## XP_020926319.1, laminin subunit beta-2, Sus scrofa

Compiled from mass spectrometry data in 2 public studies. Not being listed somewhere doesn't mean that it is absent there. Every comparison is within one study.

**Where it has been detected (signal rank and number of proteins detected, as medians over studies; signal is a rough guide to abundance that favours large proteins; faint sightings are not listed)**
* heart [#180 of 1300 (2 studies, 160 to 200)]
* skeletal muscle (thigh) [#340 of 1700 (1 study)]
* skeletal muscle (upper arm) [#380 of 1600 (1 study)]
* biceps femoris muscle [#580 of 910 (1 study)]
* skeletal muscle [#820 of 1800 (2 studies, 730 to 910)]